Title: Mus musculus Trim31 – E3 ubiquitin-protein ligase TRIM31

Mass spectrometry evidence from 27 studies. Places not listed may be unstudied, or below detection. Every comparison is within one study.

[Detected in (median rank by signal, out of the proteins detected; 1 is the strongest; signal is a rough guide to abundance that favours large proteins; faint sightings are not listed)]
colon epithelial cells	#630 of 7300 (2 studies, 620 to 640)
colon epithelium (Mus musculus with Citrobacter rodentium)	#920 of 6300 (1 study)
colonic mucus	#690 of 1500 (1 study)
ileum	#1500 of 6100 (1 study)
small intestine	#1800 of 6000 (2 studies, 1700 to 1900)
intestine	#1800 of 6000 (4 studies, 980 to 2800)
small intestine epithelium	#1700 of 4900 (1 study)
jejunum	#2200 of 7600 (2 studies, 2200 to 2300)
distal colon	#2300 of 6000 (1 study)
intestinal epithelial cells	#2700 of 7300 (1 study)
colon	#2800 of 7500 (5 studies, 1900 to 3600)
cecum	#2200 of 4200 (1 study)
proximal colon	#2700 of 5900 (1 study)
large intestine	#3700 of 7300 (1 study)
spinal cord stem cell cultures	#4500 of 7700 (1 study)

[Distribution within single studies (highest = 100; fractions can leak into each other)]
small intestine 100, large intestine 47

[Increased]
mini-gut organoids grown from mouse Lgr5+ intestinal stem cells in Matrigel; differentiated enterocyte-like state (Wnt inhibition with IWP-2) vs crypt-like state (Wnt stimulation with CHIR99021): 3.8x (n=3)
mini-gut organoids grown in Matrigel from mouse Lgr5+ intestinal stem cells; differentiated (Wnt inhibition, IWP-2) vs crypt-like (Wnt stimulation, CHIR99021): 3.8x (n=3)
small intestinal organoids from VillinCreER T2 Cdk8 flox/flox Cdk19 knockout mice; 4-OHT-induced Cdk8 deletion (Cdk8/19 knockout) vs ethanol vehicle: 2.1x (n=3)

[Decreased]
EpCAM+ colonic epithelial cells sorted from distal colon of C57BL/6 mice; wild-type C. rodentium-attached cells (6 dpi) vs uninfected: 1.3x (n=3)

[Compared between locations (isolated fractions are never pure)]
Mus musculus; villi vs crypts, both pair-fed: 2.9x higher (n=7)
Mus musculus; Lgr5-high cells vs Lgr5-low cells: 2.6x lower (n=12)